Mus musculus Ankrd26 (Ankyrin repeat domain-containing protein 26) [Q811D2]

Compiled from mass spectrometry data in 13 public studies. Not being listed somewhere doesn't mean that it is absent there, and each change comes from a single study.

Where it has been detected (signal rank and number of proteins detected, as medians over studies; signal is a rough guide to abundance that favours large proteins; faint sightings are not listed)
left ventricle  no. 2500 of 4900 (1 study)
cortical GFP-negative cells  no. 2800 of 4700 (1 study)
CD4+ T cells  no. 3700 of 7100 (1 study)
MIN6 cells  no. 4400 of 8300 (1 study)
brain  no. 5100 of 8300 (1 study)

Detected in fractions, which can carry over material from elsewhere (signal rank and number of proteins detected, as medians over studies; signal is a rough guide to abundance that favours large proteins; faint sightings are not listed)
liver, nuclear extract  no. 1700 of 6500 (1 study)

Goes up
postnatal day 5 vs day 2 — oocytes isolated from mouse ovaries — 1.7× (n=6)

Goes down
Myc knockout vs control — splenic follicular B cells from mice, sorted and activated in culture with anti-IgM and IL-4 for 24 h — 1.9× (n=3)
CDAHFD vs regular chow — liver of mice — 1.8× (n=6)
450 mOsm/l medium vs 350 mOsm/l control, both at 37 °C — quiescent primary lung fibroblasts from mice, grown to confluence in culture — 3.1× (n=2)
IFN-γ activation vs resting — phagosomes isolated from RAW264.7 mouse macrophages — quantified only in resting (n=3)

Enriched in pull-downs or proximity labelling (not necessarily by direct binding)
KLF5 antibody pull-down vs IgG control — anti-KLF5 and control IgG immunoprecipitations from mouse E14 embryonic stem cells — quantified only in ESC KLF5 (n=3)
KLF5 antibody pull-down vs IgG control — anti-KLF5 and control IgG immunoprecipitations from mouse trophoblast stem cells — quantified only in TSC KLF5 (n=3)

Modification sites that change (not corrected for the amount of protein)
S568 phosphorylation (Q811D2): insulin (100 nM, 10 min) vs no insulin, in MPQ-treated cells — mouse 3T3-L1 adipocytes differentiated in culture — 2.5× lower (n=4)